## Mus musculus Camta2 (Calmodulin-binding transcription activator 2) [Q80Y50]

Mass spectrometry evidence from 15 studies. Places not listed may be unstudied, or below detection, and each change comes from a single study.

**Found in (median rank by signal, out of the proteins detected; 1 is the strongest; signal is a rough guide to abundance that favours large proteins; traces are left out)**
  fibroblasts [rank 2200 of 4800 (1 study)]
  IMG microglial cells [rank 3100 of 8100 (1 study)]
  hippocampus [rank 3500 of 6300 (6 studies, 1800 to 4700)]
  brain [rank 5300 of 9400 (3 studies, 2800 to 6800)]
  cerebral cortex [rank 5500 of 8600 (1 study)]

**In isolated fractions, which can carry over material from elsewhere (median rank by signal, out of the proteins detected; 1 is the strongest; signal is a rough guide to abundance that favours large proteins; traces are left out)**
  hippocampus, cytosol [rank 980 of 7800 (1 study)]
  cerebral cortex, cytosol [rank 1400 of 8200 (1 study)]

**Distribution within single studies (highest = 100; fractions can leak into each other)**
  hippocampus 100, cerebellum 71, frontal cortex 71, septum 67, down to striatum 41

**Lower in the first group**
  splenic follicular B cells from mice, sorted and activated in culture with anti-IgM and IL-4 for 24 h; Myc knockout vs control: 3.7-fold (n=3)
  hippocampus of adult male C57BL/6N mice; pilocarpine-induced status epilepticus vs mock treatment, both 4 h after, diazepam given to both: 1.3-fold (n=4)

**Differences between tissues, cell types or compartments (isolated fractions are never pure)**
  Mus musculus; isolated brain endothelial cells vs full brain tissue: quantified only in Full brain (n=4)